== Hist2h3c2, Histone H3, Rattus norvegicus ==

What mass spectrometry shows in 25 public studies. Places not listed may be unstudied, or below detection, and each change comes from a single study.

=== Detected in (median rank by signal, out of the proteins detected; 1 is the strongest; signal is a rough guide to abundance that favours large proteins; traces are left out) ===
* kidney tubules — rank 2 of 5900 (1 study)
* glomerulus — rank 3 of 6200 (1 study)
* ovary — rank 10 of 2400 (1 study)
* skeletal muscle — rank 14 of 3400 (1 study)
* INS-1 cells — rank 26 of 5000 (1 study)
* R28 cells — rank 53 of 4200 (1 study)
* lung — rank 94 of 7600 (2 studies, 6 to 180)
* cortical neurons — rank 140 of 4700 (1 study)
* C6 cells — rank 64 of 770 (1 study)
* astrocytes — rank 94 of 780 (1 study)
* plantaris muscle — rank 130 of 1100 (1 study)
* thymus — rank 290 of 3800 (1 study)
* nucleus accumbens — rank 370 of 5900 (2 studies, 130 to 610)
* liver microtissues — rank 140 of 880 (1 study)
* testis — rank 540 of 4400 (2 studies, 2 to 1100)
* hippocampus — rank 620 of 4000 (3 studies, 140 to 1600)
* kidney — rank 810 of 3800 (2 studies, 2 to 1600)
* heart left ventricle — rank 740 of 2100 (2 studies, 440 to 1000)
* frontal cortex — rank 1700 of 6700 (1 study)
* PC12 cells — rank 1400 of 3600 (1 study)

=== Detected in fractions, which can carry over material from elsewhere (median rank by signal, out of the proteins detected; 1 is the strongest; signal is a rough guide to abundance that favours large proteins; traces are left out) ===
* L6 myoblasts, membranes — rank 51 of 6200 (1 study)
* primary hepatocytes, culture medium — rank 36 of 720 (1 study)

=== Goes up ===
* NHE6 knockout vs wild type [hippocampus of 8.5-month-old male rats]: 1.4× (n=7)

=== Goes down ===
* 3 days of differentiation vs undifferentiated myoblasts [membrane-enriched fraction of rat L6 myoblast cell line differentiated into myotubes]: 2× (n=3)
* 7-day myotubes vs undifferentiated myoblasts [membrane-enriched fraction of rat L6 myoblast cell line differentiated into myotubes]: 1.9× (n=3)

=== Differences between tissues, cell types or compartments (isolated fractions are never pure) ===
* defect callus with scaffold vs contralateral bone, non-diabetic rats, 21 days [femoral bone tissue of rats]: 1.9× lower (n=4)
* tubules vs glomeruli, after ex vivo perifusion [Rattus norvegicus]: 2× lower (n=3)

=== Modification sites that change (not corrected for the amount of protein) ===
* S29 phosphorylation (D3ZJ08): cyclosporine A (3 days) vs saline vehicle [kidney of Wistar rats]: 1.8× higher (n=4)